Arabidopsis thaliana SARD4, Protein SAR DEFICIENT 4

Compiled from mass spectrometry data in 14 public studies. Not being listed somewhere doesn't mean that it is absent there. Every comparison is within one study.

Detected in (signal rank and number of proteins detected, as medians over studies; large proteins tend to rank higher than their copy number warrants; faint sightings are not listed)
- rosette | rank 1600 of 2500 (1 study)
- leaf | rank 2200 of 4000 (2 studies, 2100 to 2400)
- seedling | rank 3000 of 6000 (4 studies, 3000 to 4000)
- whole plant | rank 4700 of 8500 (2 studies, 4400 to 5000)

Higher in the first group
- ciaf1-1 mutant vs wild type Col-0 [leaves of mature rosette of Arabidopsis thaliana]: 1.6× (n=2)
- pNHP1 line vs wild type [leaves of 28-day-old Arabidopsis thaliana plants]: 4.1× (n=3)
- pNHP2 line vs wild type [leaves of 28-day-old Arabidopsis thaliana plants]: 5× (n=3)
- 150 mM NaCl for 2 days vs untreated, in Col-0 [seedlings of Arabidopsis thaliana Col-0]: 17× (n=3)
- 150 mM NaCl for 2 days vs untreated, in bes1-D [seedlings of Arabidopsis thaliana bes1-D mutant]: 11× (n=3)
- snap33-1 mutant vs wild type [12-day-old Arabidopsis thaliana seedlings]: 7.2× (n=3)
- nitrogen starvation vs control with nitrogen [Arabidopsis thaliana Col-0 plants]: 2.2× (n=4)
- nitrogen starvation vs control with nitrogen, in atg5 knockout [Arabidopsis thaliana plants]: 6.8× (n=4)
- nitrogen starvation vs control with nitrogen, in atg7 knockout [Arabidopsis thaliana plants]: 12× (n=4)
- carbon starvation vs control with carbon, in atg8 nine-gene mutant [Arabidopsis thaliana plants]: 1.8× (n=4)
- nitrogen starvation vs control with nitrogen, in atg8 nine-gene mutant [Arabidopsis thaliana plants]: 8.1× (n=4)

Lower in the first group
- 48 h phosphate resupply vs continued phosphate starvation [shoots of Arabidopsis thaliana seedlings]: 1.9× (n=4)